Gallus gallus BCKDK Protein-serine/threonine kinase

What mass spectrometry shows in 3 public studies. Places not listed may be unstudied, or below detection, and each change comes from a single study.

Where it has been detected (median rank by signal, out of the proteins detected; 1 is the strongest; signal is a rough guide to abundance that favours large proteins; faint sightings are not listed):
* liver  rank 1700 of 5300 (1 study)
* DT40 cells  rank 2200 of 4100 (1 study)
* brain  rank 4100 of 6300 (1 study)